**Man1b1 (Endoplasmic reticulum mannosyl-oligosaccharide 1,2-alpha-mannosidase), Mus musculus**

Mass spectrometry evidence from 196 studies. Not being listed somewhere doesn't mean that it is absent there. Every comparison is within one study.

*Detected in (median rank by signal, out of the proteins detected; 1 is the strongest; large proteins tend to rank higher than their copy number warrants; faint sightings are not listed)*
* Hepa 1-6 cells [rank 1100 of 7800 (1 study)]
* colon epithelial cells [rank 1400 of 6800 (3 studies, 1300 to 2100)]
* kidney tubules [rank 1500 of 6600 (1 study)]
* MIN6 cells [rank 1700 of 8300 (1 study)]
* colon epithelium (Mus musculus with Citrobacter rodentium) [rank 1700 of 6300 (1 study)]
* embryo head [rank 1900 of 7400 (1 study)]
* ML-1 cells [rank 2100 of 7000 (1 study)]
* fibroblasts [rank 2200 of 7900 (1 study)]
* podocytes [rank 2200 of 7400 (1 study)]
* spermatocytes [rank 2300 of 7000 (1 study)]
* spinal cord stem cell cultures [rank 2000 of 4900 (1 study)]
* intestine [rank 1500 of 2600 (1 study)]
* kidney glomerulus [rank 2700 of 8800 (1 study)]
* lung fibroblasts [rank 2600 of 7100 (1 study)]
* bone marrow inflammatory monocytes [rank 2600 of 6700 (1 study)]
* glomerulus [rank 2100 of 4000 (1 study)]
* skin fibroblasts [rank 2400 of 5400 (1 study)]
* B16 cells [rank 2400 of 5600 (1 study)]
* B16-F10 cells [rank 2800 of 7400 (1 study)]
* glomeruli [rank 3300 of 9700 (1 study)]
* spinal cord neural stem cells [rank 2500 of 5400 (1 study)]
* small cell lung cancer cells [rank 2700 of 5700 (1 study)]
* round spermatids [rank 2900 of 7000 (1 study)]
* NSC-34 cells [rank 3000 of 6300 (1 study)]
* spinal cord macrophages [rank 3400 of 8400 (1 study)]
* forebrain [rank 3300 of 7600 (1 study)]
* pancreatic islets [rank 3500 of 8400 (3 studies, 2600 to 4400)]
* IMG microglial cells [rank 3400 of 7700 (2 studies, 3300 to 3400)]
* B cells [rank 3400 of 7500 (1 study)]
* preosteoclasts [rank 2900 of 5600 (1 study)]
* forebrain excitatory neurons [rank 2700 of 4700 (1 study)]
* immortalized macrophages [rank 2800 of 4900 (1 study)]
* CD8+ T cells [rank 3400 of 7700 (2 studies, 2600 to 4200)]
* colon [rank 3700 of 8800 (3 studies, 3500 to 4100)]
* liver endothelial cells [rank 2600 of 4100 (1 study)]
* hematopoietic progenitor cells [rank 3300 of 6600 (1 study)]
* spermatogonia [rank 3400 of 7300 (1 study)]
* bone marrow-derived macrophages [rank 3200 of 6400 (4 studies, 2600 to 4300)]
* kidney [rank 3400 of 7100 (8 studies, middle half 2800 to 4500)]
* mIMCD3 cells [rank 3000 of 5400 (1 study)]
* dorsal root ganglion [rank 3700 of 7900 (3 studies, 3500 to 3800)]
* BV-2 cells [rank 3200 of 6200 (3 studies, 2900 to 3900)]
* lung tumor [rank 3100 of 5500 (1 study)]
* KP-1 cells [rank 2500 of 3600 (1 study)]
* gonadal white adipocytes [rank 3600 of 7600 (1 study)]
* NIH-3T3 cells [rank 3400 of 6800 (1 study)]
* small intestine [rank 3200 of 6000 (2 studies, 3000 to 3500)]
* striatum [rank 3900 of 8800 (1 study)]
* embryonic fibroblasts [rank 3500 of 6800 (14 studies, middle half 3100 to 4000)]
* hepatoma cells [rank 3900 of 8600 (1 study)]
* bone marrow monocytes [rank 2800 of 4200 (1 study)]
* pericytes [rank 3000 of 5000 (1 study)]
* liver [rank 3600 of 7000 (18 studies, middle half 2600 to 4000)]
* small intestine epithelium [rank 3000 of 4900 (1 study)]
* brain endothelial cells [rank 3700 of 7200 (1 study)]
* microglia [rank 3700 of 7200 (4 studies, 2900 to 5600)]
* jejunum [rank 3800 of 7600 (2 studies, 2100 to 5600)]
* calvarial osteoblasts [rank 3000 of 4800 (1 study)]
* MEF cells [rank 3100 of 5100 (1 study)]
* intestinal epithelial cells [rank 3800 of 7300 (1 study)]
* tenocytes [rank 3500 of 6200 (1 study)]
* cytotoxic T cells [rank 3600 of 6800 (2 studies, 3300 to 3900)]
* lymph node T cells [rank 3700 of 7000 (1 study)]
* mini-oocytes [rank 3500 of 6000 (1 study)]
* hepatocytes [rank 3800 of 7100 (2 studies, 3200 to 4300)]
* subcutaneous adipose tissue [rank 4200 of 8700 (1 study)]
* immortalized bone marrow-derived macrophages [rank 3200 of 5100 (1 study)]
* hippocampus [rank 4100 of 8400 (1 study)]
* sperm [rank 3100 of 4700 (2 studies, 2800 to 3400)]
* astrocytes [rank 3700 of 6800 (2 studies, 2500 to 5000)]
* ovary [rank 3800 of 6900 (2 studies, 3600 to 3900)]
* cortical astrocytes [rank 3700 of 6500 (1 study)]
* gastric epithelial cells [rank 3000 of 4400 (1 study)]
* visceral adipose tissue [rank 4300 of 8700 (1 study)]
* Th17 cells [rank 3600 of 6000 (1 study)]
* primary neurons [rank 4400 of 9200 (1 study)]
* sciatic nerve [rank 3900 of 7000 (3 studies, 3500 to 4700)]
* peritoneal mast cells [rank 3200 of 4700 (1 study)]
* AML cells [rank 3500 of 5600 (1 study)]
* cortical neurons [rank 4000 of 6900 (3 studies, 3000 to 4500)]
* liver sinusoidal endothelial cells [rank 3800 of 6500 (1 study)]
* N9 microglia [rank 3800 of 6300 (1 study)]
* bEnd.3 cells [rank 3500 of 5300 (2 studies, 3400 to 3500)]
* activated splenocytes [rank 3400 of 5000 (1 study)]
* embryonic stem cells [rank 4100 of 7200 (3 studies, 3500 to 4400)]
* mast cells [rank 3900 of 6600 (1 study)]
* Th2 cells [rank 4200 of 7200 (2 studies, 4100 to 4400)]
* C2C12 cells [rank 4300 of 7200 (1 study)]
* testis [rank 4500 of 7800 (4 studies, 3400 to 6000)]
* MutuDC cells [rank 4100 of 6400 (1 study)]
* hippocampal neurons [rank 4400 of 7300 (2 studies, 4000 to 4800)]
* spleen [rank 4800 of 8300 (5 studies, 3000 to 6200)]
* lung [rank 4400 of 7000 (7 studies, 2400 to 5700)]
* cultured microglia [rank 4500 of 7000 (1 study)]
* pluripotent stem cells [rank 4400 of 7000 (1 study)]
* splenic red pulp macrophages [rank 4300 of 6400 (1 study)]
* posterior presomitic mesoderm [rank 4600 of 7400 (1 study)]
* ileum [rank 4200 of 6100 (1 study)]
* bone marrow [rank 4700 of 7600 (2 studies, 4000 to 5500)]
* brain [rank 5000 of 8500 (4 studies, 4600 to 6400)]
* anterior presomitic mesoderm [rank 4800 of 7500 (1 study)]
* stomach [rank 4700 of 7400 (2 studies, 4700 to 4800)]
* CD4+ T cells [rank 4600 of 7100 (3 studies, 3100 to 5400)]
* large intestine [rank 4700 of 7300 (1 study)]
* brown adipose tissue [rank 5000 of 7900 (1 study)]
* muscle stem cells [rank 4700 of 6900 (1 study)]
* somites [rank 4900 of 7500 (1 study)]
* blood progenitor cells [rank 5200 of 8300 (1 study)]
* thymus [rank 5100 of 7900 (2 studies, 5000 to 5300)]
* thalamus [rank 5700 of 8800 (1 study)]
* cerebral cortex [rank 5900 of 8600 (1 study)]

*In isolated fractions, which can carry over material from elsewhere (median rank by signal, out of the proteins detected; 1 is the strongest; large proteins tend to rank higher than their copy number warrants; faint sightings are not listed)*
* placenta, extracellular vesicles [rank 200 of 1200 (1 study)]
* COPI vesicles [rank 140 of 560 (1 study)]
* splenic dendritic cells, plasma membrane [rank 410 of 1400 (1 study)]
* intestine, integral membranes [rank 520 of 1900 (1 study)]
* bone marrow, membranes [rank 2500 of 8500 (1 study)]

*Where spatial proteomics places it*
* endoplasmic reticulum and golgi apparatus [E14TG2a cells]

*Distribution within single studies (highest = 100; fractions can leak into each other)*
* blastocyst 100, morula 81, 8-cell embryo 56, 4-cell embryo 52, down to MII oocytes 23
* BV-2 cells 100, microglia 78, cultured microglia 34
* brain 100, liver 55, kidney 49
* dorsal root ganglion 100, sciatic nerve 82, paw skin 48, dorsal spinal cord 37
* fractions of 4T1 cells: motile vesicles 100, 2800 g pellet 64, blebbisomes 31, large extracellular vesicles 24, down to small extracellular vesicles 20

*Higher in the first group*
* anti-CD40 + IL-4 (40 h) vs naive — B cells purified from lymph nodes of adult C57BL/6 mice — 1.7x (n=3)
* CYLD-deficient vs wild-type, day 3 of reprogramming — mouse embryonic fibroblasts and early iPSC colonies during reprogramming with Yamanaka factors — 1.8x (n=3)
* CYLD-deficient vs wild-type, day 4 of reprogramming — mouse embryonic fibroblasts and early iPSC colonies during reprogramming with Yamanaka factors — 1.9x (n=3)
* day 4 neutrophils vs day 0 progenitors, control cells — neutrophils differentiated from mouse Hoxb8 cells for 4 days vs mouse Hoxb8 cell-derived progenitors, before differentiation — 1.9x (n=3)
* DEN-induced tumor vs saline-treated liver — mitochondria isolated from liver of adult C3H/HeJ mice — 4.9x (n=8)
* DEN-induced tumor vs nontumor tissue of DEN-treated mice — mitochondria isolated from liver of adult C3H/HeJ mice — 3.2x (n=9)
* hepatocyte Tsc1 knockout with RagA GTP vs wild type — livers of adult female mice after 24 h fasting — 1.7x (n=4)
* C26 tumour-bearing cachexia vs PBS control, both vehicle-treated — liver of adult male CD2F1 mice — 1.7x (n=4)
* osmotic stress (sucrose 450 mosm/L, 24 h) vs control medium, both mock transfected — mouse embryonic fibroblast (MEF) cells — 1.6x (n=5)
* beta-cell Vps41 knockout vs floxed control — pancreatic islets of female mice — 1.6x (n=3)
* hypoxia vs normoxia, wild type — murine T cells — 1.7x (n=4)

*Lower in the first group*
* 4 weeks vs 1 week of age — brain of C57BL/6J mice — 1.6x (n=9)
* LPS (6 h) vs untreated — immortalized mouse macrophages (wild type) — 2.1x (n=3)
* LPS (24 h) vs untreated — immortalized mouse macrophages (wild type) — 1.6x (n=3)
* LPS (6 h) vs untreated, in MARCKS knockout cells — immortalized mouse macrophages with CRISPR MARCKS knockout — 2.1x (n=3)
* 4 weeks vs 1 week of age — kidney of C57BL/6J mice — 1.7x (n=10)
* ethanol vs untreated, in wild-type cells — mouse kidney medullary (KM) cells — quantified only in WT untreated (n=3)
* IMT vs vehicle, both on a chow diet — liver tissue of adult male C57BL/6N mice on a chow diet — 2.4x (n=3)
* Ndufs4 knockout vs non-targeting control — allograft tumors of mouse melanoma cells grown in C57BL/6 mice — 1.4x (n=4)
* BB94 vs DMSO — conditioned medium of cultured pancreatic cancer cells derived from KPCP mouse tumors — 1.9x (n=3)
* siRNA knockdown vs negative control siRNA — cultured NG2-positive pericytes from mouse skin — 1.6x (n=3)
* 14-week-old vs 4-week-old females — sciatic nerve of C57BL/6J mice — 2.4x (n=3)

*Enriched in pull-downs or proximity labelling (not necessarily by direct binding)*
* hydroxylamine-treated vs no-hydroxylamine control, untreated cells — acyl-biotin exchange pull-downs from immortalized mouse bone marrow-derived macrophages — quantified only in untreated HA+ (n=3)
* hydroxylamine-treated vs no-hydroxylamine control, LPS-stimulated cells — acyl-biotin exchange pull-downs from immortalized mouse bone marrow-derived macrophages — quantified only in LPS HA+ (n=3)
* LysoTag (L+) lysosome IP vs control (L-) IP — lysosome immunoprecipitates from liver of adult mice — 36x (n=3)

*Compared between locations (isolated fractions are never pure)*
* MoVes vs small EVs — extracellular vesicles from mouse 4T1 breast cancer cells — 5.5x higher (n=3)
* MoVes vs large EVs — extracellular vesicles from mouse 4T1 breast cancer cells — 3.6x higher (n=3)
* dorsal spinal cord vs dorsal root ganglia — Mus musculus — 2.7x lower (n=6)
* kidney vs brain — Mus musculus — 2.1x lower (n=2)
* liver vs brain — Mus musculus — 1.8x lower (n=2)
* pDC vs cDC2 — Mus musculus — 1.9x higher (n=4)

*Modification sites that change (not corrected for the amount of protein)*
* S102 phosphorylation (A2AJ15): dexamethasone vs untreated, both insulin-stimulated — mouse 3T3-L1 adipocytes differentiated in culture — 3.5x lower (n=4)
* S102 phosphorylation (A2AJ15): dexamethasone vs untreated, both unstimulated — mouse 3T3-L1 adipocytes differentiated in culture — 3.6x lower (n=4)
* S102 phosphorylation (A2AJ15): HBSS starvation (1 h) vs fed DMEM, in ULK1-re-expressing cells — ULK1/ULK2 double knockout mouse embryonic fibroblasts — 2.4x higher (n=5)
* S102 phosphorylation (A2AJ15): 32 °C vs 37 °C, both in 350 mOsm/l medium — quiescent primary lung fibroblasts from mice, grown to confluence in culture — 2.1x higher (n=2)
* T134 O-GalNAc glycosylation (A2AJ15): Galnt3 knockout vs wild type — submandibular gland of six-month-old male mice — 1.5x lower (n=2)